**Pold4, DNA polymerase delta subunit 4, Mus musculus**

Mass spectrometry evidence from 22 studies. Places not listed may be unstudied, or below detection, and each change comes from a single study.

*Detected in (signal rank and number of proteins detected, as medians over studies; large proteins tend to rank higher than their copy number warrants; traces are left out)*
  glomerulus; no. 3000 of 6300 (1 study)
  spleen B cells; no. 3400 of 5300 (1 study)
  pancreatic cancer cells; no. 4200 of 7100 (1 study)
  B cells; no. 4100 of 6800 (2 studies, 3700 to 4600)
  CD8+ T cells; no. 4300 of 7100 (3 studies, 3000 to 4800)
  activated B cells; no. 4600 of 7800 (2 studies, 4500 to 4800)
  spleen; no. 4800 of 8300 (3 studies, 4400 to 5200)
  mast cells; no. 4300 of 6600 (1 study)
  lung; no. 4400 of 6600 (1 study)
  large intestine; no. 4700 of 7300 (1 study)
  microglia; no. 5200 of 8300 (2 studies, 3900 to 6500)
  BV-2 cells; no. 5600 of 8100 (1 study)

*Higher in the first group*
  primary B cells from mouse lymph nodes, activated in culture | rapamycin vs no rapamycin, both with anti-IgM + anti-CD40 + IL-4 | 2.2-fold (n=3)
  single pre-implantation mouse embryos | mTOR inhibitor (5 days) vs normal E4.5 | 2.3-fold (n=4)
  cultured primary mouse mast cells | IL-4 and IL-33 vs untreated | 1.5-fold (n=4)
  spleen of C57BL/6J mice | 4 weeks vs 1 week of age | 2.1-fold (n=10)

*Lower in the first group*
  primary B cells from mouse lymph nodes, activated in culture | LPS + IL-4 stimulation vs naive | 5.7-fold (n=3)
  CD19+ B cells sorted from lymph nodes of adult C57BL/6 mice | LPS and IL-4 (24 h) vs naive | 2.6-fold (n=3)
  B cells purified from lymph nodes of adult C57BL/6 mice | anti-CD40 (40 h) vs naive | 1.5-fold (n=3)
  B cells purified from lymph nodes of adult C57BL/6 mice | anti-CD40 + IL-4 (40 h) vs naive | 2.6-fold (n=3)
  B cells purified from lymph nodes of adult C57BL/6 mice | anti-IgM (40 h) vs naive | 2.1-fold (n=3)
  B cells purified from lymph nodes of adult C57BL/6 mice | anti-IgM + anti-CD40 (40 h) vs naive | 3.2-fold (n=3); this study has 2 more such comparisons
  cytoplasmic fraction of bone marrow cells from INR leukemic mice co-cultured with bone marrow endothelial cells | Compound 27 Elovl1 inhibitor (5 days) vs vehicle | 1.9-fold (n=3)
  cultured Kras-driven mouse cancer cells (PMXS vector control line) | 24 h starvation vs untreated | 1.3-fold (n=3)
  CD8+ T cells from wild-type mice | CD3/CD28 stimulation for 48 h vs not stimulated, Foxk1 knockout | quantified only in KO unstimulated (n=4)
  mouse Hepa1-6 hepatoma cells | 6-AN/Cys@ZIF-8 (24 h) vs untreated | 1.5-fold (n=4)
  splenic B cells from adult C57BL/6J mice | fluvastatin pre-treatment vs none, both LPS + IL-4 in normal medium | 3.1-fold (n=4)

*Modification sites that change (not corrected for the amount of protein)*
  Y11 phosphotyrosine (Q9CWP8): mouse NMuMG mammary epithelial cells stably expressing the indicated construct | Fgfr2 lacking exon 18 vs full-length Fgfr2 | quantified only in Fgfr2-FL (n=3)